Lmbrd2 (LMBR1 domain containing 2), Rattus norvegicus

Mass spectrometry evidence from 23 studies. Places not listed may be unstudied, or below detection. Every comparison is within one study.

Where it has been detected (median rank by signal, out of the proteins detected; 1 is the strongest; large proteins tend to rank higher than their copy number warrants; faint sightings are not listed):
cultured neuronal cells; rank 1100 of 6300 (1 study)
R28 cells; rank 1300 of 4200 (1 study)
PC12 cells; rank 1500 of 3600 (1 study)
medial prefrontal cortex; rank 2000 of 4500 (1 study)
INS-1E cells; rank 3100 of 10000 (1 study)
hippocampus; rank 2700 of 6400 (4 studies, 2500 to 3100)
INS-1 cells; rank 2600 of 5000 (1 study)
cerebellum molecular layer; rank 2700 of 5100 (1 study)
cerebellar white matter; rank 2700 of 4900 (1 study)
frontal cortex; rank 3300 of 6700 (1 study)
medial amygdala; rank 2800 of 4500 (1 study)
spinal cord; rank 3600 of 7100 (1 study)
brain; rank 3400 of 6100 (2 studies, 2300 to 4400)
cardiomyocytes; rank 3200 of 5500 (1 study)
cortical neurons; rank 3000 of 4700 (1 study)
neurointermediate lobe of pituitary; rank 3900 of 7400 (2 studies, 2400 to 5400)

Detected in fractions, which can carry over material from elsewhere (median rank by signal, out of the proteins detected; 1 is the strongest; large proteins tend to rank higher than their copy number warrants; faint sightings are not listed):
brain, synaptic vesicles; rank 280 of 2300 (2 studies, 270 to 300)
L6 myoblasts, membranes; rank 870 of 6200 (1 study)
INS-1E cells, membranes; rank 1600 of 9300 (1 study)

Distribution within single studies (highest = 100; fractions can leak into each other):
fractions of INS-1E cells: membranes 100, whole 46, nucleus 31, cytoplasm 12

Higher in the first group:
angiotumoroid (tumor cells plus microvascular fragments) vs tumor cell spheroid [angiotumoroids of primary rat breast tumor cells co-cultured with adipose-derived microvascular fragments in low-attachment culture vs spheroids of primary rat breast tumor cells grown in low-attachment culture]: 2× (n=4)
angiotumoroid (tumor cells plus microvascular fragments) vs microvascular fragment spheroid [angiotumoroids of primary rat breast tumor cells co-cultured with adipose-derived microvascular fragments in low-attachment culture vs spheroids of rat adipose-derived microvascular fragments grown in low-attachment culture]: 2× (n=4)

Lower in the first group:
7-day myotubes vs undifferentiated myoblasts [membrane-enriched fraction of rat L6 myoblast cell line differentiated into myotubes]: 1.5× (n=3)

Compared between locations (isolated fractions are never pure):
synaptic vesicle fraction vs synaptosome fraction [Rattus norvegicus brain]: 20× higher (n=3)
cytoplasm vs total lysate [Rattus norvegicus INS-1E cells]: 5.3× lower (n=3)
membrane fraction vs total lysate [Rattus norvegicus INS-1E cells]: 1.8× higher (n=3)